**ZNF277 – Zinc finger protein 277 in Homo sapiens [Q9NRM2]**

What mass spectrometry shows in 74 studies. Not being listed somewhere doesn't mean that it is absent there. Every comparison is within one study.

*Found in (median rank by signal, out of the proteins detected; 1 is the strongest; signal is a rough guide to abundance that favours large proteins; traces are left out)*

A2780 cells: rank 1200 of 7300 (1 study)
K029A cells: rank 2000 of 6600 (1 study)
HaCaT cells: rank 2600 of 5800 (1 study)
HaCaT cells (Homo sapiens with Human alphaherpesvirus 1): rank 2700 of 5800 (1 study)
A375 cells: rank 3400 of 7900 (2 studies, 1100 to 5600)
trophectoderm-like cells: rank 3800 of 8600 (1 study)
SCaBER cells: rank 3100 of 5400 (1 study)
Ramos cells: rank 3500 of 6800 (1 study)
Huh7 cells (Homo sapiens with MERS coronavirus): rank 3900 of 6900 (1 study)
LM2 cells: rank 4000 of 7100 (1 study)
2-cell embryo: rank 3800 of 6100 (1 study)
HEK293 cells: rank 4400 of 8200 (7 studies, 2400 to 6200)
MD55A3 cells: rank 4300 of 7700 (1 study)
germinal vesicle oocytes: rank 3900 of 6000 (1 study)
HEK293T cells: rank 4500 of 7800 (4 studies, 3400 to 5800)
MIA PaCa-2 cells: rank 4300 of 7000 (1 study)
PANC-1 cells: rank 4800 of 8600 (1 study)
blastocyst: rank 4000 of 5800 (1 study)
renal proximal tubular epithelial cells (Homo sapiens with BK polyomavirus): rank 4600 of 7500 (1 study)
HFFF-TERT fibroblasts: rank 4400 of 7000 (1 study)
renal proximal tubular epithelial cells: rank 4600 of 7500 (1 study)
ovarian clear cell carcinoma cells: rank 4200 of 6100 (1 study)
HFFF-TERT fibroblasts (Homo sapiens with Vaccinia virus): rank 4600 of 7200 (1 study)
SH-SY5Y cells: rank 5300 of 9400 (2 studies, 5100 to 5500)
HCT116 cells: rank 5000 of 8300 (6 studies, 4000 to 6100)
MCF7 cells: rank 4400 of 6400 (1 study)
urothelial cells: rank 4800 of 7500 (1 study)
U937 cells: rank 4700 of 7300 (1 study)
urothelial cells (Homo sapiens with BK polyomavirus): rank 4900 of 7500 (1 study)
LNCaP cells: rank 4800 of 7400 (2 studies, 4100 to 5600)
HFFF2 cells (Homo sapiens with Human betaherpesvirus 5): rank 4700 of 6800 (1 study)
HepG2 cells: rank 4900 of 7300 (1 study)
THP-1 macrophages (Homo sapiens with Vaccinia virus): rank 5000 of 7200 (1 study)
U2OS cells: rank 5100 of 7400 (1 study)
lymphoma cell lines: rank 5700 of 9100 (1 study)
SNU-C5 cells: rank 5500 of 8000 (1 study)
MDA-MB-231 cells: rank 5400 of 7700 (1 study)
SW480 cells: rank 5600 of 8200 (2 studies, 5400 to 5700)
kidney tubular epithelial cells: rank 5900 of 9200 (1 study)
HFFF-TERT fibroblasts (Homo sapiens with Human betaherpesvirus 5): rank 5400 of 7800 (1 study)
SW620 cells: rank 5500 of 7900 (1 study)
IMR-90 cells: rank 5900 of 8800 (1 study)
SNU-C5 cells (Homo sapiens with Escherichia coli): rank 6100 of 9100 (1 study)
MDA-MB-468 cells: rank 6600 of 11000 (1 study)
1321N1 cells: rank 6700 of 11000 (1 study)
T-REx-293 cells: rank 6200 of 8900 (1 study)
Huh7 cells: rank 6600 of 9800 (3 studies, 3900 to 7600)
LS180 cells: rank 7500 of 11000 (1 study)

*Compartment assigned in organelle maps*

cytosol (UniProt gives nucleus): NCI-H1568 cells, NCI-H2009 cells, NCI-H727 cells, HEK293 cells
nucleus: U2OS cells, NCI-H1975 cells

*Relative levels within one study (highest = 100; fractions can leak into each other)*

fractions of HEK293T cells: microsomes 100, whole 75, SEC61b-positive ER membrane vesicles 34

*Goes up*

human A375 melanoma cells; CR-1-31-B (10 nM, 36 h) vs DMSO: 1.9x (n=4)
BRAF-inhibitor-resistant human A375R melanoma cells selected with PLX4032; CR-1-31-B (10 nM, 36 h) vs DMSO: 2x (n=4)
primary B cells isolated from human peripheral blood and cultured; EBV infection (2 days) vs uninfected: 1.5x (n=3)
human Calu-3 lung adenocarcinoma cells; alpha variant SARS-CoV-2 (7 days) vs not infected: 1.3x (n=3)
human HT-1080 fibrosarcoma cells; elesclomol with CuCl2 vs vehicle (DMSO): 1.3x (n=3)
human induced pluripotent stem cells 201B7 vs human dermal fibroblasts HDF1388 in culture; iPSC 201B7 vs parental dermal fibroblasts: 1.6x (n=3)

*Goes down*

human A431 epidermoid carcinoma cells; gefitinib (48 h) vs untreated, both with control siRNA: 1.6x (n=3)
human A431 epidermoid carcinoma cells; gefitinib (48 h) vs untreated, both with BCL6 siRNA: 1.4x (n=3)
embryoid bodies differentiated from human H9 embryonic stem cells vs human H9 embryonic stem cells; embryoid body differentiation vs undifferentiated stem cells: 1.4x (n=3)
human EW-22 Ewing sarcoma cells with doxycycline-inducible EWSR1-FLI1 shRNA; doxycycline-induced EWSR1-FLI1 knockdown vs untreated: 3.7x (n=3)
human HEK293T cells; chronic heat stress 39 °C for 1 day vs 37 °C, wild type: 1.5x (n=3)
human HEK293T cells; chronic heat stress 39 °C for 4 days vs 37 °C, wild type: 2.2x (n=3)
proliferative early-passage human IMR90 lung fibroblasts; DMAG-17 (3 days) vs untreated: 1.9x (n=3)
proliferative early-passage human IMR90 lung fibroblasts; serum starvation (0.01% FBS, 1 day) vs complete medium: 1.5x (n=3)
human induced pluripotent stem cells differentiated into keratinocytes in culture; day 17 of differentiation vs day 0: 2x (n=5)
human KOLF2.1J iPSCs differentiated into neurons in culture; day 3 of neuronal differentiation vs undifferentiated iPSCs: 2x (n=5)
human KOLF2.1J iPSCs differentiated into neurons in culture; day 7 of neuronal differentiation vs undifferentiated iPSCs: 2.1x (n=5)
human KOLF2.1J iPSCs differentiated into neurons in culture; day 10 of neuronal differentiation vs undifferentiated iPSCs: 2.2x (n=5)
human KOLF2.1J iPSCs differentiated into neurons in culture; day 14 of neuronal differentiation vs undifferentiated iPSCs: 2.3x (n=5); this study has 2 more such comparisons
human MDA-MB-231 breast cancer cells; palbociclib (7 days) vs DMSO, in serum-containing medium: 2.5x (n=2)
human MDA-MB-231 breast cancer cells; palbociclib (7 days) vs DMSO, serum-free medium for the last 24 h: 1.8x (n=3)
human PaTu-8902 pancreatic cancer cells; 5 uM brequinar (24 h) vs DMSO: 1.5x (n=3)
in vitro differentiated human SGBS adipocytes; 10 µM TBBPS vs DMSO (8 days): 2.8x (n=4)
in vitro differentiated human SGBS adipocytes; 10 µM TCBPA vs DMSO (8 days): 5x (n=4)
in vitro differentiated human SGBS adipocytes; 10 µM TCBPS vs DMSO (8 days): 2.6x (n=4)
human SW1222 colorectal cancer cells; hypoxia vs normoxia, both at pH 7.4: 2.1x (n=3)
human SW1222 colorectal cancer cells; hypoxia vs normoxia, both at pH 6.4: 2.3x (n=3)
human SW1222 colorectal cancer cells; acidic pH 6.4 vs pH 7.4, both in hypoxia: 1.9x (n=3)

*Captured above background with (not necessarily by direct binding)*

anti-FLAG pull-downs from human 293 cells transfected with FLAG-AK2 vs anti-FLAG pull-downs from human 293 cells transfected with empty vector; FLAG-AK2 pull-down vs empty vector pull-down, both SDA crosslinked in cells: 4.2x (n=3)
anti-FLAG pull-downs from human DU145 cells; SpCas9-Flag pull-down vs negative control pull-down: quantified only in SpCas9-Flag (n=3)
pull-downs with recombinant AMP-Rlig1 from lysates of human HEK293 Rlig1-knockout cells vs pull-downs with beads alone from lysates of human HEK293 Rlig1-knockout cells; AMP-Rlig1 pull-down vs bead control, unstressed cells: 18x (n=3)
pull-downs with recombinant K57A-Rlig1 from lysates of human HEK293 Rlig1-knockout cells vs pull-downs with beads alone from lysates of human HEK293 Rlig1-knockout cells; K57A-Rlig1 pull-down vs bead control, unstressed cells: 5.8x (n=3)
pull-downs with recombinant AMP-Rlig1 from lysates of human HEK293 Rlig1-knockout cells vs pull-downs with beads alone from lysates of human HEK293 Rlig1-knockout cells; AMP-Rlig1 pull-down vs bead control, menadione-treated cells: 12x (n=3)
pull-downs with recombinant K57A-Rlig1 from lysates of human HEK293 Rlig1-knockout cells vs pull-downs with beads alone from lysates of human HEK293 Rlig1-knockout cells; K57A-Rlig1 pull-down vs bead control, menadione-treated cells: 6.2x (n=3)
GFP-Trap pull-downs from human hTERT-RPE1 cells stably expressing GFP-WDFY2 vs GFP-Trap pull-downs from human hTERT-RPE1 cells stably expressing GFP; GFP-WDFY2 pull-down vs GFP alone: quantified only in GFP-WDFY2 (n=3)
RNA-binding protein eRIC pull-downs from cultured patient-derived human osteosarcoma cells; UV crosslinked vs non-crosslinked: 3.2x (n=8)